# Gtf2f2 General transcription factor IIF subunit 2 in Rattus norvegicus

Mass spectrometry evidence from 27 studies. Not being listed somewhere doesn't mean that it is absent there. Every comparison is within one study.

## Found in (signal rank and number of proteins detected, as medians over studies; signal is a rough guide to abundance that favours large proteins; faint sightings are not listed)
RCS cells [rank 860 of 3400 (1 study)]
INS-1 cells [rank 1200 of 5000 (1 study)]
R28 cells [rank 1100 of 4200 (1 study)]
heart primordium [rank 1600 of 7200 (1 study)]
cultured neuronal cells [rank 1500 of 6300 (1 study)]
primitive heart tube [rank 1800 of 7100 (1 study)]
PC12 cells [rank 1300 of 3600 (3 studies, 580 to 1500)]
cardiomyocytes [rank 1700 of 4700 (2 studies, 1600 to 1700)]
INS-1 832/13 cells [rank 1500 of 3200 (1 study)]
INS-1E cells [rank 2200 of 6300 (2 studies, 1500 to 2900)]
thymus [rank 1900 of 3800 (1 study)]
NR8383 cells [rank 2400 of 6000 (1 study)]
spleen [rank 1600 of 2600 (1 study)]
lateral septum [rank 2200 of 3800 (1 study)]
frontal cortex [rank 3400 of 6700 (1 study)]
prostate [rank 2600 of 3900 (1 study)]
neurointermediate lobe of pituitary [rank 3800 of 7300 (2 studies, 3600 to 3900)]
liver [rank 3500 of 5600 (2 studies, 2800 to 4100)]
heart [rank 3900 of 6700 (1 study)]
testis [rank 3700 of 5600 (1 study)]
bone marrow mesenchymal stromal cells [rank 4500 of 7300 (1 study)]

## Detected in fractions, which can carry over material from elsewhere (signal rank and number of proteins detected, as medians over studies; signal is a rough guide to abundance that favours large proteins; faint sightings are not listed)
INS-1E cells, membranes [rank 2200 of 9300 (1 study)]

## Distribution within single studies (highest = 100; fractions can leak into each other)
fractions of INS-1E cells: membranes 100, cytoplasm 87, whole 74, nucleus 44

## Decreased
angiotumoroid (tumor cells plus microvascular fragments) vs tumor cell spheroid, in angiotumoroids of primary rat breast tumor cells co-cultured with adipose-derived microvascular fragments in low-attachment culture vs spheroids of primary rat breast tumor cells grown in low-attachment culture: 1.7x (n=4)
angiotumoroid (tumor cells plus microvascular fragments) vs microvascular fragment spheroid, in angiotumoroids of primary rat breast tumor cells co-cultured with adipose-derived microvascular fragments in low-attachment culture vs spheroids of rat adipose-derived microvascular fragments grown in low-attachment culture: 1.5x (n=4)
ATG5 knockout vs wild type, in rat PC12 cells (total cell lysate): 1.7x (n=3)

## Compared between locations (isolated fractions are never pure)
nucleus vs total lysate, in Rattus norvegicus INS-1E cells: 1.8x lower (n=3)